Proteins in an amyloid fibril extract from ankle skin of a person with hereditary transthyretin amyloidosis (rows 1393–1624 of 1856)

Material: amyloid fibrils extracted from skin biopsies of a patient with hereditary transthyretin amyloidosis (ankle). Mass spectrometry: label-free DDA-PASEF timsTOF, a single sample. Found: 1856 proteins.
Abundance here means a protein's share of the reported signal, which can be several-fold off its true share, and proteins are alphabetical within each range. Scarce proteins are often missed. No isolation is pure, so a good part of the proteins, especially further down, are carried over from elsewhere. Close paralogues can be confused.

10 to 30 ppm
  A1BG, Alpha-1B-glycoprotein  known location: secreted
  ABCA12, Glucosylceramide transporter ABCA12  known location: cytoplasmic vesicle and secretory vesicle membrane
  ACSF2, Medium-chain acyl-CoA ligase ACSF2, mitochondrial  known location: mitochondrion
  ADPGK, ADP-dependent glucokinase  known location: secreted
  ADRM1, Proteasomal ubiquitin receptor ADRM1  known location: cytoplasm and nucleus
  AGR2, Anterior gradient protein 2 homolog  known location: secreted and endoplasmic reticulum
  AHCYL1, S-adenosylhomocysteine hydrolase-like protein 1  known location: endoplasmic reticulum and cytoplasm
  AKR7A2, Aflatoxin B1 aldehyde reductase member 2  known location: mitochondrion and Golgi
  ALDH18A1, Delta-1-pyrroline-5-carboxylate synthase  known location: mitochondrion
  ALDH1A1, Aldehyde dehydrogenase 1A1  known location: cytoplasm and cytosol
  ALOX5, Polyunsaturated fatty acid 5-lipoxygenase  known location: cytoplasm and nucleus
  ANO9, Anoctamin-9  known location: cell membrane and endoplasmic reticulum
  APEX1, DNA repair nuclease/redox regulator APEX1  known location: nucleus and nucleolus
  APOA2, Apolipoprotein A-II  known location: secreted
  APRT, Adenine phosphoribosyltransferase  known location: cytoplasm
  ARFGEF1, Brefeldin A-inhibited guanine nucleotide-exchange protein 1  known location: cytoplasm and perinuclear region
  ARPC1B, Actin-related protein 2/3 complex subunit 1B  known location: cytoplasm and cytoskeleton
  ARSD, Arylsulfatase D  known location: lysosome
  ASS1, Argininosuccinate synthase  known location: cytoplasm and cytosol
  ATIC, Bifunctional purine biosynthesis protein ATIC  known location: cytoplasm and cytosol
  ATP6V1A, V-type proton ATPase catalytic subunit A  known location: cytoplasm and cytosol
  ATP6V1B2, V-type proton ATPase subunit B, brain isoform  known location: apical cell membrane and melanosome
  BCAP29, B-cell receptor-associated protein 29  known location: endoplasmic reticulum
  BST1, ADP-ribosyl cyclase/cyclic ADP-ribose hydrolase 2  known location: cell membrane
  C1QB, Complement C1q subcomponent subunit B  known location: secreted and cell surface
  C1QC, Complement C1q subcomponent subunit C  known location: secreted and cell surface
  CAPN2, Calpain-2 catalytic subunit  known location: cytoplasm and cell membrane
  CAPNS1, Calpain small subunit 1  known location: cytoplasm and cell membrane
  CCDC127, Coiled-coil domain-containing protein 127
  CD34, Hematopoietic progenitor cell antigen CD34  known location: membrane
  CD99, CD99 antigen  known location: membrane
  CDS2, Phosphatidate cytidylyltransferase 2  known location: endoplasmic reticulum
  CES1, Liver carboxylesterase 1  known location: endoplasmic reticulum and cytoplasm
  CHMP1A, Charged multivesicular body protein 1a  known location: cytoplasm and endosome membrane
  CHMP1B, Charged multivesicular body protein 1b  known location: cytoplasm and cytosol
  CLIP1, CAP-Gly domain-containing linker protein 1  known location: cytoplasm and cytoskeleton
  CNDP2, Cytosolic non-specific dipeptidase  known location: cytoplasm
  CNP, 2',3'-cyclic-nucleotide 3'-phosphodiesterase  known location: membrane and melanosome
  COL15A1, Collagen alpha-1(XV) chain  known location: secreted and extracellular space
  COQ9, Ubiquinone biosynthesis protein COQ9, mitochondrial  known location: mitochondrion
  COX7A2, Cytochrome c oxidase subunit 7A2, mitochondrial  known location: mitochondrion
  CPNE2, Copine-2  known location: cytoplasm and nucleus
  CSNK1A1, Casein kinase I isoform alpha  known location: cytoplasm and cytoskeleton
  CSPG4, Chondroitin sulfate proteoglycan 4  known location: cell membrane and apical cell membrane
  CST4, Cystatin-S  known location: secreted
  CTHRC1, Collagen triple helix repeat-containing protein 1  known location: secreted and extracellular space
  CTSZ, Cathepsin Z  known location: lysosome
  CTTN, Src substrate cortactin  known location: cytoplasm and cytoskeleton
  CYBRD1, Plasma membrane ascorbate-dependent reductase CYBRD1  known location: cell membrane and apical cell membrane
  CYCS, Cytochrome c  known location: mitochondrion
  CYP2S1, Cytochrome P450 2S1  known location: endoplasmic reticulum and microsome membrane
  DARS1, Aspartate--tRNA ligase, cytoplasmic  known location: cytoplasm and cytosol
  DCTN1, Dynactin subunit 1  known location: cytoplasm and cytoskeleton
  DDX19A, ATP-dependent RNA helicase DDX19A  known location: cytoplasm and nucleus
  DECR2, Peroxisomal 2,4-dienoyl-CoA reductase [(3E)-enoyl-CoA-producing]  known location: peroxisome
  DIABLO, Diablo IAP-binding mitochondrial protein  known location: mitochondrion and cytoplasm
  DIAPH1, Protein diaphanous homolog 1  known location: cell membrane and cell projection
  DNAJC5, DnaJ homolog subfamily C member 5  known location: cytoplasm and cytosol
  DPYSL3, Dihydropyrimidinase-related protein 3  known location: cytoplasm and cell projection
  DSC2, Desmocollin-2  known location: cell membrane and cell junction
  ECE1, Endothelin-converting enzyme 1  known location: cell membrane
  EEA1, Early endosome antigen 1  known location: cytoplasm and early endosome membrane
  EFNB1, Ephrin-B1  known location: cell membrane and membrane raft
  EHD1, EH domain-containing protein 1  known location: recycling endosome membrane and early endosome membrane
  EIF2AK4, eIF-2-alpha kinase GCN2  known location: cytoplasm
  EIF3E, Eukaryotic translation initiation factor 3 subunit E  known location: cytoplasm and nucleus
  EIF3K, Eukaryotic translation initiation factor 3 subunit K  known location: nucleus and cytoplasm
  EPHA4, Ephrin type-A receptor 4  known location: cell membrane and cell projection
  EWSR1, RNA-binding protein EWS  known location: nucleus and cytoplasm
  FAT2, Protocadherin Fat 2  known location: cell membrane and cell junction
  FHL1, Four and a half LIM domains protein 1  known location: cytoplasm and nucleus
  FLOT2, Flotillin-2  known location: cell membrane and membrane
  GARS1, Glycine--tRNA ligase  known location: cytoplasm and cell projection
  GATD3B, Glutamine amidotransferase-like class 1 domain-containing protein 3B, mitochondrial
  GCN1, Stalled ribosome sensor GCN1  known location: cytoplasm
  GDPD2, Glycerophosphoinositol inositolphosphodiesterase GDPD2  known location: cell membrane and cytoplasm
  GLA, Alpha-galactosidase A  known location: lysosome
  GLB1, Beta-galactosidase  known location: lysosome and cytoplasm
  GLIPR2, Golgi-associated plant pathogenesis-related protein 1  known location: Golgi
  GLS, Glutaminase kidney isoform, mitochondrial  known location: mitochondrion and cytoplasm
  GMPR2, GMP reductase 2
  GNA15, Guanine nucleotide-binding protein subunit alpha-15
  GOLGA7B, Golgin subfamily A member 7B  known location: cell membrane and Golgi
  GSR, Glutathione reductase, mitochondrial  known location: mitochondrion and cytoplasm
  H0YC42, Tumor protein D52
  H2AC21, Histone H2A type 2-B  known location: nucleus and chromosome
  HACD3, Very-long-chain (3R)-3-hydroxyacyl-CoA dehydratase 3  known location: endoplasmic reticulum
  HBE1, Hemoglobin subunit epsilon
  HDGF, Hepatoma-derived growth factor  known location: nucleus and cytoplasm
  HNRNPAB, Heterogeneous nuclear ribonucleoprotein A/B  known location: nucleus and cytoplasm
  HNRNPC, Heterogeneous nuclear ribonucleoproteins C1/C2  known location: nucleus
  HNRNPM, Heterogeneous nuclear ribonucleoprotein M  known location: nucleus and nucleolus
  HP1BP3, Heterochromatin protein 1-binding protein 3  known location: nucleus and chromosome
  HS2ST1, Heparan sulfate 2-O-sulfotransferase 1  known location: Golgi
  HSP90AB4P, Putative heat shock protein HSP 90-beta 4  known location: cytoplasm
  IARS1, Isoleucine--tRNA ligase, cytoplasmic  known location: cytoplasm and cytosol
  IGKV4-1, Immunoglobulin kappa variable 4-1  known location: secreted and cell membrane
  ILF2, Interleukin enhancer-binding factor 2  known location: nucleus and nucleolus
  ILF3, Interleukin enhancer-binding factor 3  known location: nucleus and nucleolus
  ISOC1, Isochorismatase domain-containing protein 1
  ITGA7, Integrin alpha-7  known location: membrane
  ITGB6, Integrin beta-6  known location: cell membrane and cell junction
  ITPR3, Inositol 1,4,5-trisphosphate-gated calcium channel ITPR3  known location: endoplasmic reticulum and cytoplasmic vesicle
  JCHAIN, Immunoglobulin J chain  known location: secreted
  KGD4, Alpha-ketoglutarate dehydrogenase component 4  known location: mitochondrion
  KLK11, Kallikrein-11  known location: secreted and Golgi
  KRT18, Keratin, type I cytoskeletal 18  known location: nucleus and cytoplasm
  LACRT, Extracellular glycoprotein lacritin  known location: secreted
  LAMB1, Laminin subunit beta-1  known location: secreted and extracellular space
  LCE1D, Late cornified envelope protein 1D
  LCE2C, Late cornified envelope protein 2C
  LCP1, Plastin-2  known location: cytoplasm and cytoskeleton
  LDLR, Low-density lipoprotein receptor  known location: cell membrane and membrane
  LGALSL, Galectin-related protein
  LRBA, Lipopolysaccharide-responsive and beige-like anchor protein  known location: cell membrane and endoplasmic reticulum
  LSR, Lipolysis-stimulated lipoprotein receptor  known location: cell membrane and cell junction
  MAN1A2, Mannosyl-oligosaccharide 1,2-alpha-mannosidase IB  known location: Golgi
  MAPRE1, Microtubule-associated protein RP/EB family member 1  known location: cytoplasm and cytoskeleton
  MCFD2, Multiple coagulation factor deficiency protein 2  known location: endoplasmic reticulum and Golgi
  MCUR1, Mitochondrial calcium uniporter regulator 1  known location: mitochondrion
  MFSD5, Molybdate-anion transporter  known location: cell membrane
  MPDU1, Mannose-P-dolichol utilization defect 1 protein  known location: membrane
  MPP7, MAGUK p55 subfamily member 7  known location: membrane and lateral cell membrane
  MPZL1, Myelin protein zero-like protein 1  known location: membrane
  MRGPRF, Mas-related G-protein coupled receptor member F  known location: cell membrane
  MRPL10, Large ribosomal subunit protein uL10m  known location: mitochondrion
  MRPL15, Large ribosomal subunit protein uL15m  known location: mitochondrion
  MRPL20, Large ribosomal subunit protein bL20m  known location: mitochondrion
  MRPL21, Large ribosomal subunit protein bL21m  known location: mitochondrion
  MRPL44, Large ribosomal subunit protein mL44  known location: mitochondrion
  MRPL49, Large ribosomal subunit protein mL49  known location: mitochondrion
  MRPS18B, Small ribosomal subunit protein mS40  known location: mitochondrion
  MRPS34, Small ribosomal subunit protein mS34  known location: mitochondrion
  MRPS9, Small ribosomal subunit protein uS9m  known location: mitochondrion
  MST1R, Macrophage-stimulating protein receptor  known location: membrane
  MT-CYB, Cytochrome b  known location: mitochondrion
  MT1X, Metallothionein-1X
  MTPN, Myotrophin  known location: cytoplasm and nucleus
  MUC7, Mucin-7  known location: secreted
  MXRA5, Matrix-remodeling-associated protein 5  known location: secreted
  MYH10, Myosin-10  known location: cell projection and lamellipodium
  MYH14, Myosin-14
  MYO1D, Unconventional myosin-Id  known location: cytoplasm and perikaryon
  NAGK, N-acetyl-D-glucosamine kinase
  NAGLU, Alpha-N-acetylglucosaminidase  known location: lysosome
  NDUFS4, NADH dehydrogenase [ubiquinone] iron-sulfur protein 4, mitochondrial  known location: mitochondrion
  NOTCH3, Neurogenic locus notch homolog protein 3  known location: cell membrane and nucleus
  ORM2, Alpha-1-acid glycoprotein 2  known location: secreted
  OTUB1, Ubiquitin thioesterase OTUB1  known location: cytoplasm
  P3H1, Prolyl 3-hydroxylase 1  known location: endoplasmic reticulum and secreted
  PABPC1, Polyadenylate-binding protein 1  known location: cytoplasm and stress granule
  PAFAH1B1, Platelet-activating factor acetylhydrolase IB subunit beta  known location: cytoplasm and cytoskeleton
  PAFAH1B2, Platelet-activating factor acetylhydrolase IB subunit alpha2  known location: cytoplasm
  PCCA, Propionyl-CoA carboxylase alpha chain, mitochondrial  known location: mitochondrion
  PCYOX1L, Prenylcysteine oxidase 1-like  known location: secreted
  PDCD4, Programmed cell death protein 4  known location: nucleus and cytoplasm
  PDIA5, Protein disulfide-isomerase A5  known location: endoplasmic reticulum
  PDPR, Pyruvate dehydrogenase phosphatase regulatory subunit, mitochondrial  known location: mitochondrion
  PECAM1, Platelet endothelial cell adhesion molecule  known location: cell membrane and membrane raft
  PGD, 6-phosphogluconate dehydrogenase, decarboxylating  known location: cytoplasm
  PIGO, GPI ethanolamine phosphate transferase 3, catalytic subunit  known location: endoplasmic reticulum
  PIP4K2A, Phosphatidylinositol 5-phosphate 4-kinase type-2 alpha  known location: cell membrane and nucleus
  PIP4K2B, Phosphatidylinositol 5-phosphate 4-kinase type-2 beta  known location: endoplasmic reticulum and cell membrane
  PITHD1, PITH domain-containing protein 1  known location: cytoplasm
  PLIN3, Perilipin-3  known location: lipid droplet and endosome membrane
  PLPP1, Phospholipid phosphatase 1  known location: cell membrane and apical cell membrane
  PLSCR4, Phospholipid scramblase 4  known location: cell membrane and nucleus
  PMPCB, Mitochondrial-processing peptidase subunit beta  known location: mitochondrion
  PNPT1, Polyribonucleotide nucleotidyltransferase 1, mitochondrial  known location: cytoplasm and mitochondrion
  POGLUT3, Protein O-glucosyltransferase 3  known location: endoplasmic reticulum
  PPP1CA, Serine/threonine-protein phosphatase PP1-alpha catalytic subunit  known location: cytoplasm and nucleus
  PPP1CB, Serine/threonine-protein phosphatase PP1-beta catalytic subunit  known location: cytoplasm and nucleus
  PPP2CB, Serine/threonine-protein phosphatase 2A catalytic subunit beta isoform  known location: cytoplasm and nucleus
  PSMC6, 26S proteasome regulatory subunit 10B  known location: cytoplasm and nucleus
  PSME1, Proteasome activator complex subunit 1
  PTPA, Serine/threonine-protein phosphatase 2A activator  known location: cytoplasm and nucleus
  PTPRA, Receptor-type tyrosine-protein phosphatase alpha  known location: cell membrane and cell junction
  QARS1, Glutamine--tRNA ligase  known location: cytoplasm and cytosol
  QPCTL, Glutaminyl-peptide cyclotransferase-like protein  known location: Golgi
  RAB25, Ras-related protein Rab-25  known location: cell membrane and cytoplasmic vesicle
  RAB8A, Ras-related protein Rab-8A  known location: cell membrane and Golgi
  RAB8B, Ras-related protein Rab-8B  known location: cell membrane and cytoplasmic vesicle
  RAD23B, UV excision repair protein RAD23 homolog B  known location: nucleus and cytoplasm
  RDH14, Retinol dehydrogenase 14
  RNASE4, Ribonuclease 4  known location: secreted
  ROMO1, Reactive oxygen species modulator 1  known location: mitochondrion
  RPA1, Replication protein A 70 kDa DNA-binding subunit  known location: nucleus and pml body
  RSL1D1, Ribosomal L1 domain-containing protein 1  known location: nucleus and nucleolus
  SCGB2A1, Mammaglobin-B  known location: secreted
  SEC23A, Protein transport protein Sec23A  known location: cytoplasmic vesicle and copii-coated vesicle membrane
  SEPTIN10, Septin-10  known location: cytoplasm and cytoskeleton
  SEPTIN7, Septin-7  known location: cytoplasm and chromosome
  SF3B1, Splicing factor 3B subunit 1  known location: nucleus
  SFPQ, Splicing factor, proline- and glutamine-rich  known location: nucleus and cytoplasm
  SLC25A22, Mitochondrial glutamate carrier 1  known location: mitochondrion
  SLC25A40, Mitochondrial glutathione transporter SLC25A40  known location: mitochondrion
  SLC25A46, Mitochondrial outer membrane protein SLC25A46  known location: mitochondrion
  SLC29A1, Equilibrative nucleoside transporter 1  known location: basolateral cell membrane and apical cell membrane
  SLC30A1, Proton-coupled zinc antiporter SLC30A1  known location: cell membrane and basolateral cell membrane
  SLC7A1, High affinity cationic amino acid transporter 1  known location: cell membrane
  SLK, STE20-like serine/threonine-protein kinase  known location: cytoplasm
  SMPDL3A, Cyclic GMP-AMP phosphodiesterase SMPDL3A  known location: secreted
  SNRPF, Small nuclear ribonucleoprotein F  known location: cytoplasm and cytosol
  SNTB2, Beta-2-syntrophin  known location: membrane and cytoplasmic vesicle
  SPRR2A, Small proline-rich protein 2A  known location: secreted and extracellular space
  SPRR5, Small proline-rich protein 5
  ST13, Hsc70-interacting protein  known location: cytoplasm
  ST14, Suppressor of tumorigenicity 14 protein  known location: membrane
  STRIP1, Striatin-interacting protein 1  known location: cytoplasm
  STX12, Syntaxin-12  known location: endosome membrane and Golgi
  SUB1, Activated RNA polymerase II transcriptional coactivator p15  known location: nucleus
  SYNE2, Nesprin-2  known location: nucleus and sarcoplasmic reticulum membrane
  TAP2, Antigen peptide transporter 2  known location: endoplasmic reticulum
  TLCD3A, TLC domain-containing protein 3A  known location: cell membrane
  TMED5, Transmembrane emp24 domain-containing protein 5  known location: endoplasmic reticulum and Golgi
  TMEM126A, Transmembrane protein 126A  known location: mitochondrion
  TMLHE, Trimethyllysine dioxygenase, mitochondrial  known location: mitochondrion
  TNC, Tenascin  known location: secreted and extracellular space
  TPD52L2, Tumor protein D54
  TRAP1, Heat shock protein 75 kDa, mitochondrial  known location: mitochondrion
  TSN, Translin  known location: cytoplasm and nucleus
  UBE2D3, Ubiquitin-conjugating enzyme E2 D3  known location: cell membrane and endosome membrane
  UBE2V1, Ubiquitin-conjugating enzyme E2 variant 1  known location: nucleus
  USP15, Ubiquitin carboxyl-terminal hydrolase 15  known location: cytoplasm and nucleus
  VSNL1, Visinin-like protein 1
  VWA8, von Willebrand factor A domain-containing protein 8  known location: mitochondrion and peroxisome
  WNT4, Protein Wnt-4  known location: secreted and extracellular space
  XPO1, Exportin-1  known location: cytoplasm and nucleus
  XXYLT1, Xyloside xylosyltransferase 1  known location: endoplasmic reticulum
  YARS2, Tyrosine--tRNA ligase, mitochondrial  known location: mitochondrion
  ZG16B, Pancreatic adenocarcinoma up-regulated factor  known location: secreted and cytoplasm
  ZNF185, Zinc finger protein 185  known location: cytoplasm and cytoskeleton